Proteome of laser-microdissected small lymphocytic lymphoma cells from a human lymph node with composite lymphoma [1-411 of 2878]

Small lymphocytic lymphoma cells were cut by laser capture microdissection from a formalin-fixed, paraffin-embedded lymph node in which this lymphoma coexisted with classical Hodgkin lymphoma. Small lymphocytic lymphoma is the nodal form of chronic lymphocytic leukaemia, a slowly growing cancer of mature-looking small B cells.

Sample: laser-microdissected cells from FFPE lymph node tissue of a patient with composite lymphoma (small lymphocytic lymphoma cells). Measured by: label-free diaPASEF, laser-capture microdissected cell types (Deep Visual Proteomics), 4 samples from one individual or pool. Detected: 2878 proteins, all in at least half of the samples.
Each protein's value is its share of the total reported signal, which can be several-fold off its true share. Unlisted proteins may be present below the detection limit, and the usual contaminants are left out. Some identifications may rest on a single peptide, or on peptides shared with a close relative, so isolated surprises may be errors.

1. H2BC12L/H2BC1 [P57053] — 110000 ppm
2. H2AX/H2AC21 [P16104] — 110000 ppm
3. H3-7 [Q5TEC6] — 58000 ppm
4. H1-4/H1-3/H1-2 [P10412] — 33000 ppm
5. H1-5 [P16401] — 19000 ppm
6. ACTB/ACTG1/ACTA1 [P60709] — 17000 ppm
7. H4C1 [P62805] — 16000 ppm
8. UBB/UBC/RPS27A/… [P0CG47] — 9200 ppm
9. GAPDH [P04406] — 8800 ppm
10. VIM [P08670] — 6600 ppm
11. TUBB/TUBB3/TUBB2A/… [P07437] — 6600 ppm
12. HNRNPA2B1 [P22626] — 6300 ppm
13. PPIA [P62937] — 5600 ppm
14. TPI1 [P60174] — 5200 ppm
15. PKM [P14618] — 5100 ppm
16. PFN1 [P07737] — 5000 ppm
17. H2AC4/H2AC18/H2AC25 [P04908] — 4800 ppm
18. HNRNPU [Q00839] — 4700 ppm
19. H3C1/H3-3A/H3C15 [P68431] — 4500 ppm
20. TPM3/TPM2/TPM1/… [P06753] — 4500 ppm
21. HSPA8 [P11142] — 4500 ppm
22. EEF1A1 [P68104] — 4300 ppm
23. HNRNPM [P52272] — 4200 ppm
24. NPM1 [P06748] — 4200 ppm
25. PRDX1/PRDX4 [Q06830] — 4000 ppm
26. ATP5F1A [P25705] — 3700 ppm
27. CORO1A [P31146] — 3700 ppm
28. TMSB4X/TMSB10 [P62328] — 3600 ppm
29. LMNB1 [P20700] — 3500 ppm
30. H1-3 [P16402] — 3500 ppm
31. PRDX2/PRDX1 [P32119] — 3200 ppm
32. RAB5A [P20339] — 3100 ppm
33. H1-2 [P16403] — 2900 ppm
34. ARHGDIB [P52566] — 2800 ppm
35. ATP5F1B [P06576] — 2700 ppm
36. NONO [Q15233] — 2700 ppm
37. HNRNPC [P07910] — 2600 ppm
38. ENO1 [P06733] — 2600 ppm
39. PEBP1 [P30086] — 2400 ppm
40. EEF2/EFTUD2 [P13639] — 2400 ppm
41. LCP1 [P13796] — 2400 ppm
42. HNRNPA1 [P09651] — 2300 ppm
43. SRSF3 [P84103] — 2300 ppm
44. H2BC1 [Q96A08] — 2300 ppm
45. H2BC17/H2BC3 [P23527] — 2200 ppm
46. ACTBL2 [Q562R1] — 2200 ppm
47. COL6A2 [P12110] — 2100 ppm
48. NCL [P19338] — 2000 ppm
49. COTL1 [Q14019] — 2000 ppm
50. TUBB4A/TUBB/TUBB4B/… [P04350] — 2000 ppm
51. TUBA4A [P68366] — 2000 ppm
52. MACROH2A1/MACROH2A2 [O75367] — 2000 ppm
53. DDX5/DDX17 [P17844] — 1900 ppm
54. DDX39A/DDX39B [O00148] — 1900 ppm
55. HNRNPK [P61978] — 1900 ppm
56. H2AC18 [Q6FI13] — 1900 ppm
57. HSP90AA1/HSP90AB1 [P07900] — 1800 ppm
58. H2AZ1/H2AZ2 [P0C0S5] — 1700 ppm
59. CALM1/CALM2/CALM3 [P0DP23] — 1700 ppm
60. RBMX/RBMXL1 [P38159] — 1700 ppm
61. MFHAS1 [Q9Y4C4] — 1700 ppm
62. SFPQ [P23246] — 1700 ppm
63. YWHAZ [P63104] — 1600 ppm
64. CFL1 [P23528] — 1600 ppm
65. RAC2/RAC1 [P15153] — 1600 ppm
66. KHDRBS1 [Q07666] — 1600 ppm
67. NLN [Q9BYT8] — 1600 ppm
68. MCM5 [P33992] — 1600 ppm
69. PTMA [P06454] — 1600 ppm
70. HMGB1 [P09429] — 1500 ppm
71. PGK1 [P00558] — 1500 ppm
72. YWHAQ/YWHAB/YWHAG/… [P27348] — 1500 ppm
73. ANP32A [P39687] — 1500 ppm
74. COL1A1 [P02452] — 1400 ppm
75. HBA1 [P69905] — 1400 ppm
76. LDHB [P07195] — 1400 ppm
77. HSP90AB1 [P08238] — 1400 ppm
78. TUBA1A [Q71U36] — 1400 ppm
79. LTA4H [P09960] — 1400 ppm
80. MSN [P26038] — 1300 ppm
81. SET [Q01105] — 1300 ppm
82. DHX9 [Q08211] — 1300 ppm
83. PCBP1 [Q15365] — 1300 ppm
84. KHSRP [Q92945] — 1300 ppm
85. SH3BGRL3 [Q9H299] — 1300 ppm
86. DNTTIP2 [Q5QJE6] — 1300 ppm
87. CS [O75390] — 1300 ppm
88. HSPA5/HSPA8/HSPA2 [P11021] — 1300 ppm
89. ANXA6 [P08133] — 1200 ppm
90. SOD1 [P00441] — 1200 ppm
91. PSME1 [Q06323] — 1200 ppm
92. HSPE1 [P61604] — 1200 ppm
93. ALDOA [P04075] — 1200 ppm
94. HNRNPD [Q14103] — 1200 ppm
95. MYL6 [P60660] — 1200 ppm
96. IGHG1/IGHG2 [P01857] — 1200 ppm
97. TALDO1 [P37837] — 1200 ppm
98. TAGLN2 [P37802] — 1200 ppm
99. COLQ [Q9Y215] — 1200 ppm
100. HSPA9 [P38646] — 1200 ppm
101. PARK7 [Q99497] — 1100 ppm
102. HBD/HBB [P02042] — 1100 ppm
103. RAN [P62826] — 1100 ppm
104. SHMT2 [P34897] — 1100 ppm
105. ALOX5AP [P20292] — 1100 ppm
106. RPL23A [P62750] — 1100 ppm
107. S100A6 [P06703] — 1100 ppm
108. SRSF4/SRSF5/SRSF6 [Q08170] — 1100 ppm
109. PARP1 [P09874] — 1100 ppm
110. CLIC1 [O00299] — 1100 ppm
111. TRA2B [P62995] — 1100 ppm
112. TGFBI [Q15582] — 1100 ppm
113. LDHA [P00338] — 1000 ppm
114. S100A4 [P26447] — 1000 ppm
115. HSPD1 [P10809] — 1000 ppm
116. THRAP3 [Q9Y2W1] — 1000 ppm
117. EIF4A1/EIF4A2 [P60842] — 1000 ppm
118. XRCC6 [P12956] — 1000 ppm
119. GANAB [Q14697] — 1000 ppm
120. FUBP1 [Q96AE4] — 980 ppm
121. RPSA [P08865] — 980 ppm
122. LSP1 [P33241] — 970 ppm
123. TMEM109 [Q9BVC6] — 970 ppm
124. UBE2N [P61088] — 970 ppm
125. SNRPGP15/SNRPG [A8MWD9] — 960 ppm
126. H2AC21 [Q8IUE6] — 960 ppm
127. TKT [P29401] — 940 ppm
128. SRSF7 [Q16629] — 930 ppm
129. HNRNPL [P14866] — 930 ppm
130. EZR [P15311] — 920 ppm
131. SAMHD1 [Q9Y3Z3] — 920 ppm
132. XRCC5 [P13010] — 920 ppm
133. MYH9 [P35579] — 900 ppm
134. DLST [P36957] — 900 ppm
135. MDH1 [P40925] — 890 ppm
136. PDIA3 [P30101] — 890 ppm
137. DBI [P07108] — 880 ppm
138. ELAVL1 [Q15717] — 880 ppm
139. TMPO [P42166] — 860 ppm
140. PSMA4 [P25789] — 850 ppm
141. HSP90B1 [P14625] — 840 ppm
142. RPL6 [Q02878] — 820 ppm
143. SSBP1 [Q04837] — 820 ppm
144. CAPG [P40121] — 820 ppm
145. ERH [P84090] — 820 ppm
146. CCT2 [P78371] — 810 ppm
147. TSTD1 [Q8NFU3] — 810 ppm
148. HSPA1A/HSPA1B [P0DMV8] — 790 ppm
149. ANXA5 [P08758] — 790 ppm
150. PGLS [O95336] — 780 ppm
151. MIF [P14174] — 770 ppm
152. PA2G4 [Q9UQ80] — 760 ppm
153. PGAM1 [P18669] — 760 ppm
154. NOP58 [Q9Y2X3] — 760 ppm
155. LASP1 [Q14847] — 760 ppm
156. PHB2 [Q99623] — 740 ppm
157. APOA1 [P02647] — 740 ppm
158. UBA1 [P22314] — 740 ppm
159. RPL12 [P30050] — 740 ppm
160. TUFM [P49411] — 740 ppm
161. GARRE1 [O15063] — 730 ppm
162. MATR3 [P43243] — 730 ppm
163. KPNB1 [Q14974] — 720 ppm
164. PHB1 [P35232] — 720 ppm
165. FABP5 [Q01469] — 710 ppm
166. ILF3 [Q12906] — 710 ppm
167. RNH1 [P13489] — 700 ppm
168. H1-10 [Q92522] — 700 ppm
169. GLS2 [Q9UI32] — 690 ppm
170. RBM14 [Q96PK6] — 690 ppm
171. PRKDC [P78527] — 680 ppm
172. PDCD4 [Q53EL6] — 680 ppm
173. UQCRFS1 [P47985] — 680 ppm
174. GSTO1 [P78417] — 670 ppm
175. CCT8 [P50990] — 670 ppm
176. API5 [Q9BZZ5] — 670 ppm
177. HSD17B10 [Q99714] — 660 ppm
178. S100A11 [P31949] — 660 ppm
179. PABPN1 [Q86U42] — 660 ppm
180. SUB1 [P53999] — 650 ppm
181. HNRNPH3 [P31942] — 650 ppm
182. RPS14 [P62263] — 640 ppm
183. AK2 [P54819] — 640 ppm
184. LSM2 [Q9Y333] — 640 ppm
185. TRIM28 [Q13263] — 640 ppm
186. GDI1/GDI2 [P31150] — 640 ppm
187. TXN [P10599] — 630 ppm
188. HNRNPH1/HNRNPH2 [P31943] — 630 ppm
189. MNDA [P41218] — 630 ppm
190. SND1 [Q7KZF4] — 630 ppm
191. HADHB [P55084] — 620 ppm
192. PDLIM1 [O00151] — 620 ppm
193. RPL15 [P61313] — 610 ppm
194. SARNP [P82979] — 610 ppm
195. SHROOM3 [Q8TF72] — 600 ppm
196. PTBP1 [P26599] — 590 ppm
197. HNRNPR/SYNCRIP [O43390] — 590 ppm
198. RPL13 [P26373] — 590 ppm
199. EIF3CL/EIF3C [B5ME19] — 580 ppm
200. YWHAB [P31946] — 580 ppm
201. EPX [P11678] — 580 ppm
202. LMNA [P02545] — 580 ppm
203. SCP2 [P22307] — 570 ppm
204. IQGAP1 [P46940] — 570 ppm
205. U2AF2 [P26368] — 570 ppm
206. SNRNP70 [P08621] — 570 ppm
207. ILF2 [Q12905] — 570 ppm
208. EIF4A3/EIF4A1/EIF4A2 [P38919] — 570 ppm
209. SERPINA1 [P01009] — 570 ppm
210. MDH2 [P40926] — 570 ppm
211. LAP3 [P28838] — 570 ppm
212. HNRNPUL2 [Q1KMD3] — 570 ppm
213. NASP [P49321] — 570 ppm
214. YWHAH [Q04917] — 560 ppm
215. CCT3 [P49368] — 560 ppm
216. PGM2 [Q96G03] — 560 ppm
217. HNRNPF [P52597] — 550 ppm
218. EXOC3L4 [Q17RC7] — 550 ppm
219. SUMO1 [P63165] — 540 ppm
220. GPI [P06744] — 540 ppm
221. GMFG/GMFB [O60234] — 540 ppm
222. SF3B2 [Q13435] — 540 ppm
223. MCM2 [P49736] — 540 ppm
224. TNC [P24821] — 540 ppm
225. ATP5IF1 [Q9UII2] — 540 ppm
226. PTPN6 [P29350] — 540 ppm
227. GNAI2/GNAI3/GNAS [P04899] — 530 ppm
228. IL16 [Q14005] — 530 ppm
229. GIMAP4 [Q9NUV9] — 530 ppm
230. NAGK [Q9UJ70] — 530 ppm
231. RPL30 [P62888] — 520 ppm
232. ETFB [P38117] — 520 ppm
233. TYMP [P19971] — 510 ppm
234. TLN1 [Q9Y490] — 510 ppm
235. THUMPD1 [Q9NXG2] — 500 ppm
236. HMGB2 [P26583] — 500 ppm
237. TCEA1 [P23193] — 490 ppm
238. PSMB1 [P20618] — 490 ppm
239. RBM25 [P49756] — 490 ppm
240. PSMD11 [O00231] — 490 ppm
241. EIF4H [Q15056] — 490 ppm
242. RPL27A [P46776] — 480 ppm
243. LMNB2 [Q03252] — 480 ppm
244. FLNA [P21333] — 480 ppm
245. HNRNPDL [O14979] — 480 ppm
246. ARPC4 [P59998] — 470 ppm
247. STIP1 [P31948] — 470 ppm
248. ARHGDIA [P52565] — 470 ppm
249. PSMB8 [P28062] — 470 ppm
250. CCAR1 [Q8IX12] — 470 ppm
251. PRKCSH [P14314] — 460 ppm
252. MAPK1 [P28482] — 460 ppm
253. CAT [P04040] — 460 ppm
254. YWHAG [P61981] — 450 ppm
255. RTCB [Q9Y3I0] — 450 ppm
256. RPS12 [P25398] — 450 ppm
257. WDR1 [O75083] — 450 ppm
258. CAP1 [Q01518] — 450 ppm
259. COX6C [P09669] — 450 ppm
260. CAPZA2/CAPZA1 [P47755] — 450 ppm
261. GSR [P00390] — 450 ppm
262. RPL29 [P47914] — 440 ppm
263. HNRNPA3 [P51991] — 440 ppm
264. FUS/TAF15 [P35637] — 440 ppm
265. UFC1 [Q9Y3C8] — 440 ppm
266. ARPC3 [O15145] — 440 ppm
267. RPS10 [P46783] — 440 ppm
268. HP1BP3 [Q5SSJ5] — 430 ppm
269. VCP [P55072] — 430 ppm
270. RAB11B [Q15907] — 430 ppm
271. STAT1 [P42224] — 420 ppm
272. RPS8 [P62241] — 420 ppm
273. PSMA5 [P28066] — 420 ppm
274. PSMA1 [P25786] — 420 ppm
275. TTF2 [Q9UNY4] — 420 ppm
276. PTBP3/PTBP1 [O95758] — 420 ppm
277. HSPB1 [P04792] — 410 ppm
278. RPS19 [P39019] — 410 ppm
279. RPS3 [P23396] — 410 ppm
280. DDX17 [Q92841] — 410 ppm
281. SF3B1 [O75533] — 410 ppm
282. RPL32 [P62910] — 410 ppm
283. ME2 [P23368] — 410 ppm
284. POLE2 [P56282] — 400 ppm
285. SNRPD3 [P62318] — 400 ppm
286. CCT6A [P40227] — 400 ppm
287. SF3B3 [Q15393] — 400 ppm
288. EWSR1 [Q01844] — 400 ppm
289. CAND1 [Q86VP6] — 390 ppm
290. RBM39 [Q14498] — 390 ppm
291. NUMA1 [Q14980] — 390 ppm
292. CSK [P41240] — 390 ppm
293. PRPF8 [Q6P2Q9] — 390 ppm
294. ANXA2 [P07355] — 390 ppm
295. TPT1 [P13693] — 390 ppm
296. CNDP2 [Q96KP4] — 390 ppm
297. ATP5PO [P48047] — 380 ppm
298. RPL8 [P62917] — 380 ppm
299. PHYKPL [Q8IUZ5] — 380 ppm
300. CCAR2 [Q8N163] — 380 ppm
301. TPP1 [O14773] — 370 ppm
302. ARPC5 [O15511] — 370 ppm
303. PML [P29590] — 370 ppm
304. RPL10A [P62906] — 370 ppm
305. SART3 [Q15020] — 370 ppm
306. AHCY [P23526] — 370 ppm
307. NOP56 [O00567] — 370 ppm
308. ZNF207 [O43670] — 370 ppm
309. CCT4 [P50991] — 360 ppm
310. PRPF19 [Q9UMS4] — 360 ppm
311. BAX [Q07812] — 360 ppm
312. MINK1 [Q8N4C8] — 360 ppm
313. SERPINB1 [P30740] — 360 ppm
314. HCLS1 [P14317] — 360 ppm
315. TMT1A [Q9H8H3] — 360 ppm
316. CBX3 [Q13185] — 360 ppm
317. ABHD14B [Q96IU4] — 360 ppm
318. TRIR [Q9BQ61] — 350 ppm
319. CPSF6 [Q16630] — 350 ppm
320. POTEI/POTEKP [P0CG38] — 350 ppm
321. RPS6KB1 [P23443] — 350 ppm
322. PPIB [P23284] — 350 ppm
323. HNRNPA0 [Q13151] — 350 ppm
324. MYL1/MYL3 [P05976] — 350 ppm
325. DDOST [P39656] — 350 ppm
326. ERP29 [P30040] — 350 ppm
327. TUBB4B [P68371] — 350 ppm
328. RPLP2 [P05387] — 350 ppm
329. ACTR3 [P61158] — 350 ppm
330. RNASE3 [P12724] — 340 ppm
331. RACK1 [P63244] — 340 ppm
332. IKZF1/IKZF3 [Q13422] — 340 ppm
333. SMARCD2 [Q92925] — 340 ppm
334. COL14A1 [Q05707] — 340 ppm
335. SLC25A5/SLC25A6 [P05141] — 340 ppm
336. MYL12B/MYL12A [O14950] — 340 ppm
337. ALDH9A1 [P49189] — 340 ppm
338. RPS9 [P46781] — 340 ppm
339. PNP [P00491] — 330 ppm
340. ACO2 [Q99798] — 330 ppm
341. APEX1 [P27695] — 330 ppm
342. TAPBP [O15533] — 330 ppm
343. PPP2R1A [P30153] — 330 ppm
344. DBNL [Q9UJU6] — 330 ppm
345. SEPTIN7 [Q16181] — 330 ppm
346. ECH1 [Q13011] — 330 ppm
347. MX1 [P20591] — 330 ppm
348. TPM4 [P67936] — 330 ppm
349. CYFIP2 [Q96F07] — 330 ppm
350. AFG2B [Q9BVQ7] — 330 ppm
351. GSN [P06396] — 320 ppm
352. RPL35A [P18077] — 320 ppm
353. DHX15 [O43143] — 320 ppm
354. EEF1D [P29692] — 320 ppm
355. IVD [P26440] — 320 ppm
356. CAPZB [P47756] — 320 ppm
357. RPS11 [P62280] — 320 ppm
358. SRRM2 [Q9UQ35] — 320 ppm
359. UBTF [P17480] — 320 ppm
360. RAB1A/RAB1B [P62820] — 310 ppm
361. SF3A2 [Q15428] — 310 ppm
362. FBL [P22087] — 310 ppm
363. TCP1 [P17987] — 310 ppm
364. RUVBL2 [Q9Y230] — 310 ppm
365. DCPS [Q96C86] — 310 ppm
366. HDGF [P51858] — 310 ppm
367. CCT7 [Q99832] — 310 ppm
368. XRN2 [Q9H0D6] — 310 ppm
369. ATAD3A [Q9NVI7] — 300 ppm
370. SRSF10 [O75494] — 300 ppm
371. DDX39B [Q13838] — 300 ppm
372. LBR [Q14739] — 300 ppm
373. HNRNPUL1 [Q9BUJ2] — 300 ppm
374. CELF2 [O95319] — 300 ppm
375. BUB3 [O43684] — 300 ppm
376. HK1/HKDC1 [P19367] — 300 ppm
377. ACAA2 [P42765] — 300 ppm
378. COL3A1 [P02461] — 290 ppm
379. MAT2B [Q9NZL9] — 290 ppm
380. PRKCB [P05771] — 290 ppm
381. ACADM [P11310] — 290 ppm
382. NUTF2 [P61970] — 290 ppm
383. ATP2A3 [Q93084] — 290 ppm
384. PPP1R8 [Q12972] — 290 ppm
385. RCC1 [P18754] — 290 ppm
386. AIP [O00170] — 290 ppm
387. C3 [P01024] — 290 ppm
388. PSME2 [Q9UL46] — 290 ppm
389. TAF15 [Q92804] — 290 ppm
390. ITPR3 [Q14573] — 290 ppm
391. EXOSC3 [Q9NQT5] — 290 ppm
392. SRSF2 [Q01130] — 290 ppm
393. CBR1 [P16152] — 290 ppm
394. BCAP31 [P51572] — 280 ppm
395. CPPED1 [Q9BRF8] — 280 ppm
396. APRT [P07741] — 280 ppm
397. SRI [P30626] — 280 ppm
398. ACIN1 [Q9UKV3] — 280 ppm
399. ATIC [P31939] — 280 ppm
400. COL4A2 [P08572] — 280 ppm
401. TAP2 [Q03519] — 280 ppm
402. EML4 [Q9HC35] — 280 ppm
403. PIP4K2A [P48426] — 280 ppm
404. HINT1 [P49773] — 280 ppm
405. MRTO4 [Q9UKD2] — 280 ppm
406. U2AF1 [Q01081] — 280 ppm
407. LGALS9 [O00182] — 280 ppm
408. PLEC [Q15149] — 270 ppm
409. UBE2V1/UBE2V2 [Q13404] — 270 ppm
410. GRB2 [P62993] — 270 ppm
411. RPL7 [P18124] — 270 ppm

Histones take the top places, fitting small lymphocytes with little cytoplasm. The B-cell transcription factor PAX5 is detected. The four replicates are technical repeats from a single patient.